# Toxoplasma gondii TGGT1_310030 – putative cyclase-associated protein [A0A125YN73]

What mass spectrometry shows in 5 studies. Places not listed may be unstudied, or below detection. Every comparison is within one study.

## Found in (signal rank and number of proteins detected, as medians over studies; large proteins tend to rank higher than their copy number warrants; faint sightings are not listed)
• tachyzoites | #220 of 4400 (3 studies, 190 to 430)
• cultured cells | #180 of 2600 (1 study)

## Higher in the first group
• Toxoplasma gondii infection vs uninfected — cultured human cells — quantified only in infected (n=6)
• iron depletion (deferoxamine) vs control — Toxoplasma gondii GT1 tachyzoites purified from infected human foreskin fibroblast cultures — 1.7-fold (n=3)